Exportin-T (Xpot) in Rattus norvegicus

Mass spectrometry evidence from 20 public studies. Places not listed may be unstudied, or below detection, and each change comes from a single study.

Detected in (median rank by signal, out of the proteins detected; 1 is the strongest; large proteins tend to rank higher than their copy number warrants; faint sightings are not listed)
• PC12 cells [rank 600 of 3900 (1 study)]
• spermatocytes [rank 1000 of 4300 (1 study)]
• spermatids [rank 1100 of 4200 (1 study)]
• RCS cells [rank 1000 of 3400 (1 study)]
• heart primordium [rank 1600 of 7200 (1 study)]
• primitive heart tube [rank 1700 of 7100 (1 study)]
• Sertoli cells [rank 1600 of 4400 (1 study)]
• NR8383 cells [rank 2300 of 6000 (1 study)]
• INS-1 cells [rank 2100 of 4600 (1 study)]
• spinal cord [rank 2600 of 6700 (2 studies, 1500 to 3800)]
• astrocytes [rank 2100 of 3700 (1 study)]
• cultured neuronal cells [rank 2700 of 6300 (1 study)]
• INS-1E cells [rank 3600 of 10000 (1 study)]
• hippocampus [rank 3700 of 8000 (3 studies, 3400 to 4400)]
• neurointermediate lobe of pituitary [rank 3800 of 7800 (1 study)]
• cortical neurons [rank 3000 of 4700 (1 study)]
• kidney [rank 3900 of 7600 (2 studies, 3900 to 4000)]
• testis [rank 3900 of 5600 (1 study)]
• bone marrow mesenchymal stromal cells [rank 4600 of 7300 (1 study)]

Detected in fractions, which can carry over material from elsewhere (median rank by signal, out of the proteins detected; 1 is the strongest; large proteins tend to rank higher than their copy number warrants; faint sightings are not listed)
• INS-1E cells, cytoplasm [rank 1600 of 6800 (1 study)]

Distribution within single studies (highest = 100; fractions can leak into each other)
• fractions of INS-1E cells: cytoplasm 100, whole 32, nucleus 3, membranes 2

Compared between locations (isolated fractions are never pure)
• cytoplasm vs total lysate, in Rattus norvegicus INS-1E cells: 2.4x higher (n=3)
• membrane fraction vs total lysate, in Rattus norvegicus INS-1E cells: 14x lower (n=3)
• nucleus vs total lysate, in Rattus norvegicus INS-1E cells: 12x lower (n=3)